# BP0682 (Exported protein), Bordetella pertussis [Q7W019]

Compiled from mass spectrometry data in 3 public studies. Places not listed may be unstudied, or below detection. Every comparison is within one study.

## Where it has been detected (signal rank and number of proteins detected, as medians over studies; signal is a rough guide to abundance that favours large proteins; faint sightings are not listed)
cultured cells | rank 1100 of 1900 (2 studies, 590 to 1600)

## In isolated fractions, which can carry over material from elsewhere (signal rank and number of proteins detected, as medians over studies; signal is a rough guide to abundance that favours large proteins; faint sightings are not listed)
cultured cells, culture medium | rank 190 of 710 (1 study)

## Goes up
hfq deletion vs wild type, both in iron-replete medium, in Bordetella pertussis Tohama I cultured in Steiner-Scholte medium: quantified only in hfq mutant iron-replete (n=4)
50 mM MgSO4 modulating conditions vs non-modulating conditions, in wild type, in Bordetella pertussis Tohama I cells grown in Stainer-Scholte medium: 1.5-fold (n=5)

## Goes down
iron-depleted vs iron-replete medium, hfq mutant, in Bordetella pertussis Tohama I cultured in Steiner-Scholte medium: quantified only in hfq mutant iron-replete (n=4)